== fabD, Malonyl CoA-acyl carrier protein transacylase, Rhizobium favelukesii ==

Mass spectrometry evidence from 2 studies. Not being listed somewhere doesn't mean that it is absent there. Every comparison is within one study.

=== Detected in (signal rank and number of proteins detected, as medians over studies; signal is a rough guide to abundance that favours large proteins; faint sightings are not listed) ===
- cultured cells: rank 400 of 3300 (1 study)

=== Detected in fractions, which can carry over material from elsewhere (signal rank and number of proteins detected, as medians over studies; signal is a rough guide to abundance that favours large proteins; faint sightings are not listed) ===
- cultured cells, cytosol: rank 220 of 1800 (1 study)
- cultured cells, culture medium: rank 270 of 1000 (1 study)
- cultured cells, membranes: rank 790 of 2800 (1 study)